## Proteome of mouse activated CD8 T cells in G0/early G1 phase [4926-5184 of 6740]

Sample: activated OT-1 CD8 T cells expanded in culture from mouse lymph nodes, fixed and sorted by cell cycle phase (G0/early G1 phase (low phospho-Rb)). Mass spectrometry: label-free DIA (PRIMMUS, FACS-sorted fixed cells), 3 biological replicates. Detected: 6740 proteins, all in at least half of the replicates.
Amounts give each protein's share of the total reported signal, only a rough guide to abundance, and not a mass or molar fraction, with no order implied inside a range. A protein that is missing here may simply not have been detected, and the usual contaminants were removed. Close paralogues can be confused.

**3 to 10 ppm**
- Alpha- and gamma-adaptin-binding protein p34 (Aagab)
- Palmitoyl-protein thioesterase ABHD10, mitochondrial (Abhd10)
- Protein Abitram (Abitram)
- Malonate--CoA ligase ACSF3, mitochondrial (Acsf3)
- Acetyl-coenzyme A synthetase 2-like, mitochondrial (Acss1)
- Acetyl-coenzyme A synthetase, cytoplasmic (Acss2)
- Probable inactive tRNA-specific adenosine deaminase-like protein 3 (Adat3)
- Interferon-inducible protein AIM2 (Aim2)
- Adenylate kinase isoenzyme 1 (Ak1)
- A-kinase anchor protein 10, mitochondrial (Akap10)
- CD166 antigen (Alcam)
- Ankyrin repeat domain-containing protein 11 (Ankrd11)
- AP-4 complex subunit mu-1 (Ap4m1)
- DCC-interacting protein 13-beta (Appl2)
- ADP-ribosylation factor-related protein 1 (Arfrp1)
- AT-rich interactive domain-containing protein 4A (Arid4a)
- Abnormal spindle-like microcephaly-associated protein homolog (Aspm)
- Phospholipid-transporting ATPase 11C (Atp11c)
- V-type proton ATPase 116 kDa subunit a 1 (Atp6v0a1)
- Ataxin-3 (Atxn3)
- 5-azacytidine-induced protein 2 (Azi2)
- BCLAF1 and THRAP3 family member 3 (Bclaf3)
- BET1-like protein (Bet1l)
- Cullin-associated NEDD8-dissociated protein 2 (Cand2)
- Soluble calcium-activated nucleotidase 1 (Cant1)
- Caspase recruitment domain-containing protein 19 (Card19)
- Chromobox protein homolog 8 (Cbx8)
- Coiled-coil domain-containing protein 127 (Ccdc127)
- Coiled-coil domain-containing protein 97 (Ccdc97)
- Cyclin-C (Ccnc)
- G1/S-specific cyclin-D3 (Ccnd3)
- Centriolar coiled-coil protein of 110 kDa (Ccp110)
- Serine/threonine-protein kinase MRCK beta (Cdc42bpb)
- Cell division control protein 6 homolog (Cdc6)
- Threonylcarbamoyladenosine tRNA methylthiotransferase (Cdkal1)
- Chromodomain Y-like protein (Cdyl)
- Centrosomal protein of 131 kDa (Cep131)
- Choline/ethanolamine kinase (Chkb)
- Chondroitin sulfate synthase 1 (Chsy1)
- Cytosolic iron-sulfur assembly component 3 (Ciao3)
- Corepressor interacting with RBPJ 1 (Cir1)
- COX assembly mitochondrial protein 2 homolog (Cmc2)
- Cytochrome c oxidase assembly protein COX16 homolog, mitochondrial (Cox16)
- Adapter molecule crk (Crk)
- CREB-regulated transcription coactivator 3 (Crtc3)
- Catenin beta-1 (Ctnnb1)
- Cytoplasmic tRNA 2-thiolation protein 1 (Ctu1)
- CWF19-like protein 2 (Cwf19l2)
- Disabled homolog 2 (Dab2)
- DENN domain-containing protein 2A (Dennd2a)
- DNA fragmentation factor subunit beta (Dffb)
- DIS3-like exonuclease 1 (Dis3l)
- DNA (cytosine-5)-methyltransferase 3B (Dnmt3b)
- Protein DOP1B (Dop1b)
- Dipeptidyl peptidase 2 (Dpp7)
- tRNA-dihydrouridine(20) synthase [NAD(P)+]-like (Dus2)
- RNA/RNP complex-1-interacting phosphatase (Dusp11)
- Cytoplasmic dynein 2 heavy chain 1 (Dync2h1)
- ER degradation-enhancing alpha-mannosidase-like protein 3 (Edem3)
- Ectonucleoside triphosphate diphosphohydrolase 6 (Entpd6)
- DNA excision repair protein ERCC-1 (Ercc1)
- Exostosin-2 (Ext2)
- 40-kDa huntingtin-associated protein (F8a1)
- Protein FAM3A (Fam3a)
- Protein FAM91A1 (Fam91a1)
- Fanconi anemia group D2 protein homolog (Fancd2)
- FAST kinase domain-containing protein 5, mitochondrial (Fastkd5)
- F-box only protein 33 (Fbxo33)
- L-fucose kinase (Fcsk)
- Protein fem-1 homolog A-A (Fem1aa)
- Fidgetin-like protein 1 (Fignl1)
- Ferritin heavy chain (Fth1)
- Retrovirus-related Env polyprotein from Fv-4 locus (Fv4)
- Frataxin, mitochondrial (Fxn)
- UAP56-interacting factor (Fyttd1)
- Polypeptide N-acetylgalactosaminyltransferase 4 (Galnt4)
- Golgin subfamily A member 4 (Golga4)
- Vasculin (Gpbp1)
- Protein Aster-B (Gramd1b)
- Glutathione S-transferase theta-3 (Gstt3)
- HCLS1-associated protein X-1 (Hax1)
- Host cell factor 2 (Hcfc2)
- Beta-hexosaminidase subunit alpha (Hexa)
- HCLS1-binding protein 3 (Hs1bp3)
- Inhibitor of Bruton tyrosine kinase (Ibtk)
- Probable gluconokinase (Idnk)
- Interferon-activable protein 208 (Ifi208)
- Intraflagellar transport protein 25 homolog (Ift25)
- Interleukin-27 receptor subunit alpha (Il27ra)
- Protein IMPACT (Impact)
- Inhibitor of growth protein 5 (Ing5)
- INO80 complex subunit B (Ino80b)
- Immunity-related GTPase family Q protein (Irgq)
- Integrin beta-1-binding protein 1 (Itgb1bp1)
- KAT8 regulatory NSL complex subunit 1 (Kansl1)
- Katanin p60 ATPase-containing subunit A1 (Katna1)
- Katanin p80 WD40 repeat-containing subunit B1 (Katnb1)
- KH homology domain-containing protein 4 (Khdc4)
- Kinesin-like protein KIF18B (Kif18b)
- Kinesin-like protein KIF21A (Kif21a)
- Kinesin light chain 3 (Klc3)
- Beta-1,3-N-acetylglucosaminyltransferase lunatic fringe (Lfng)
- Phosphatidate phosphatase LPIN2 (Lpin2)
- Leucine-rich repeat flightless-interacting protein 2 (Lrrfip2)
- Endoplasmic reticulum mannosyl-oligosaccharide 1,2-alpha-mannosidase (Man1b1)
- Beta-mannosidase (Manba)
- Microtubule-associated serine/threonine-protein kinase 3 (Mast3)
- Methyl-CpG-binding domain protein 1 (Mbd1)
- MBT domain-containing protein 1 (Mbtd1)
- Mediator of RNA polymerase II transcription subunit 11 (Med11)
- Mediator of RNA polymerase II transcription subunit 22 (Med22)
- Alpha-1,3-mannosyl-glycoprotein 4-beta-N-acetylglucosaminyltransferase A (Mgat4a)
- Migration and invasion enhancer 1 (Mien1)
- Mitochondrial intermediate peptidase (Mipep)
- Methylmalonic aciduria type A homolog, mitochondrial (Mmaa)
- ER membrane protein complex subunit 5 (Mmgt1)
- DNA-3-methyladenine glycosylase (Mpg)
- M-phase phosphoprotein 8 (Mphosph8)
- Myosin phosphatase Rho-interacting protein (Mprip)
- rRNA methyltransferase 3, mitochondrial (Mrm3)
- Cytochrome b (Mt-Cyb)
- Mitochondrial ribosome-associated GTPase 1 (Mtg1)
- Microsomal triglyceride transfer protein large subunit (Mttp)
- Mevalonate kinase (Mvk)
- N-alpha-acetyltransferase 11 (Naa11)
- Next to BRCA1 gene 1 protein (Nbr1)
- Nuclear receptor coactivator 6 (Ncoa6)
- Neurofilament heavy polypeptide (Nefh)
- Neudesin (Nenf)
- Nuclear factor 1 C-type (Nfic)
- Neugrin (Ngrn)
- Nicotinamide/nicotinic acid mononucleotide adenylyltransferase 1 (Nmnat1)
- NOP protein chaperone 1 (Nopchap1)
- Neurogenic locus notch homolog protein 2 (Notch2)
- Protein FAN (Nsmaf)
- Diphosphoinositol polyphosphate phosphohydrolase 1 (Nudt3)
- Diphosphoinositol polyphosphate phosphohydrolase 2 (Nudt4)
- Nucleolar and spindle-associated protein 1 (Nusap1)
- Prolyl 3-hydroxylase OGFOD1 (Ogfod1)
- Oxidoreductase NAD-binding domain-containing protein 1 (Oxnad1)
- 3-oxoacyl-[acyl-carrier-protein] synthase, mitochondrial (Oxsm)
- ATPase PAAT (Paat)
- PAN2-PAN3 deadenylation complex subunit Pan3 (Pan3)
- Pantothenate kinase 2, mitochondrial (Pank2)
- Presenilin-associated rhomboid-like protein, mitochondrial (Parl)
- PAS domain-containing serine/threonine-protein kinase (Pask)
- Programmed cell death protein 2-like (Pdcd2l)
- Protein disulfide-isomerase A5 (Pdia5)
- Astrocytic phosphoprotein PEA-15 (Pea15)
- Peroxisomal membrane protein PEX13 (Pex13)
- Geranylgeranyl transferase type-1 subunit beta (Pggt1b)
- PHD finger protein 20-like protein 1 (Phf20l1)
- Serine/threonine-protein kinase pim-2 (Pim2)
- 1-phosphatidylinositol 4,5-bisphosphate phosphodiesterase delta-1 (Plcd1)
- Phospholipid scramblase 3 (Plscr3)
- Protein O-glucosyltransferase 1 (Poglut1)
- DNA polymerase kappa (Polk)
- Liprin-alpha-3 (Ppfia3)
- E3 ubiquitin-protein ligase PPP1R11 (Ppp1r11)
- cAMP-dependent protein kinase catalytic subunit PRKX (Prkx)
- Prolyl-tRNA synthetase associated domain-containing protein 1 (Prorsd1)
- Phosphatidylserine synthase 2 (Ptdss2)
- UPF0711 protein C18orf21 homolog (Q5XFZ0)
- UPF0461 protein C5orf24 homolog (Q80X32)
- Uncharacterized protein C9orf40 homolog (Q8VCE4)
- Sulfhydryl oxidase 1 (Qsox1)
- Rac GTPase-activating protein 1 (Racgap1)
- Reticulophagy regulator 2 (Retreg2)
- Regulator of G-protein signaling 3 (Rgs3)
- 2-iminobutanoate/2-iminopropanoate deaminase (Rida)
- RILP-like protein 2 (Rilpl2)
- RAD50-interacting protein 1 (Rint1)
- Rho family-interacting cell polarization regulator 1 (Ripor1)
- E3 ubiquitin-protein ligase RNF123 (Rnf123)
- Putative RNA polymerase II subunit B1 CTD phosphatase Rpap2 (Rpap2)
- Lysine-specific demethylase 9 (Rsbn1)
- AP-4 complex accessory subunit RUSC1 (Rusc1)
- S100P-binding protein (S100pbp)
- Sphingosine 1-phosphate receptor 4 (S1pr4)
- Probable helicase senataxin (Setx)
- SH2B adapter protein 1 (Sh2b1)
- Paired amphipathic helix protein Sin3b (Sin3b)
- Signaling lymphocytic activation molecule (Slamf1)
- Proton-coupled zinc antiporter SLC30A1 (Slc30a1)
- Acetyl-coenzyme A transporter 1 (Slc33a1)
- Y+L amino acid transporter 2 (Slc7a6)
- Probable RNA polymerase II nuclear localization protein SLC7A6OS (Slc7a6os)
- SWI/SNF-related matrix-associated actin-dependent regulator of chromatin subfamily A-like protein 1 (Smarcal1)
- Telomerase-binding protein EST1A (Smg6)
- Nonsense-mediated mRNA decay factor SMG7 (Smg7)
- Sorting nexin-15 (Snx15)
- Sortilin-related receptor (Sorl1)
- Son of sevenless homolog 1 (Sos1)
- Transcription factor Sp1 (Sp1)
- Transcription factor Sp3 (Sp3)
- Spermatogenesis-associated protein 13 (Spata13)
- Spatacsin (Spg11)
- Mitochondrial inner membrane m-AAA protease component paraplegin (Spg7)
- Beta-galactoside alpha-2,6-sialyltransferase 1 (St6gal1)
- StAR-related lipid transfer protein 4 (Stard4)
- SCL-interrupting locus protein homolog (Stil)
- Stromal interaction molecule 2 (Stim2)
- Serine/threonine-protein kinase 38-like (Stk38l)
- Inactive C-alpha-formylglycine-generating enzyme 2 (Sumf2)
- Nesprin-1 (Syne1)
- Transcriptional adapter 1 (Tada1)
- Transcriptional adapter 3 (Tada3)
- Transcription initiation factor TFIID subunit 11 (Taf11)
- Transcription initiation factor TFIID subunit 3 (Taf3)
- Transport and Golgi organization protein 6 homolog (Tango6)
- Serine/threonine-protein kinase TAO2 (Taok2)
- TBC1 domain family member 13 (Tbc1d13)
- TBC1 domain family member 5 (Tbc1d5)
- TATA box-binding protein-like 1 (Tbpl1)
- Telomere length regulation protein TEL2 homolog (Telo2)
- Transforming growth factor beta-1-induced transcript 1 protein (Tgfb1i1)
- 52 kDa repressor of the inhibitor of the protein kinase (Thap12)
- Mitochondrial import inner membrane translocase subunit Tim10 B (Timm10b)
- Transmembrane channel-like protein 8 (Tmc8)
- Transmembrane protein 154 (Tmem154)
- Trimethyllysine dioxygenase, mitochondrial (Tmlhe)
- Trinucleotide repeat-containing gene 6B protein (Tnrc6b)
- Thymocyte selection-associated high mobility group box protein TOX (Tox)
- EKC/KEOPS complex subunit Tprkb (Tprkb)
- Taperin (Tprn)
- Protein-tyrosine sulfotransferase 2 (Tpst2)
- Trafficking protein particle complex subunit 1 (Trappc1)
- Tripartite motif-containing protein 26 (Trim26)
- E3 ubiquitin-protein ligase TRIM34B (Trim34b/Trim34a)
- Activating signal cointegrator 1 (Trip4)
- tRNA methyltransferase 10 homolog A (Trmt10a)
- Tuberin (Tsc2)
- Tetraspanin-14 (Tspan14)
- Testis-specific Y-encoded-like protein 1 (Tspyl1)
- Tetratricopeptide repeat protein 33 (Ttc33)
- TELO2-interacting protein 2 (Tti2)
- Tubulin beta-2B chain (Tubb2b)
- Tubulin epsilon chain (Tube1)
- Non-receptor tyrosine-protein kinase TYK2 (Tyk2)
- S-adenosyl-L-methionine-dependent tRNA 4-demethylwyosine synthase TYW1 (Tyw1)
- Ubiquitin-conjugating enzyme E2 J2 (Ube2j2)
- Ubiquitin-conjugating enzyme E2 R2 (Ube2r2)
- Ubiquitin-like domain-containing CTD phosphatase 1 (Ublcp1)
- Ubiquinol-cytochrome c reductase complex assembly factor 1 (Uqcc1)
- Vacuolar protein sorting-associated protein 37C (Vps37c)
- Tryptophan--tRNA ligase, mitochondrial (Wars2)
- WD repeat domain phosphoinositide-interacting protein 4 (Wdr45)
- Xaa-Pro aminopeptidase 3 (Xpnpep3)
- DNA repair protein XRCC4 (Xrcc4)
- Xyloside xylosyltransferase 1 (Xxylt1)
- Zinc finger and BTB domain-containing protein 1 (Zbtb1)
- Palmitoyltransferase ZDHHC5 (Zdhhc5)
- AN1-type zinc finger protein 2B (Zfand2b)
- Zinc finger protein 62 (Zfp62)
- Zinc finger FYVE domain-containing protein 1 (Zfyve1)
- Zinc finger protein 106 (Znf106)
- Zinc finger protein 687 (Znf687)
- Zinc finger protein 800 (Znf800)
- Zinc finger HIT domain-containing protein 2 (Znhit2)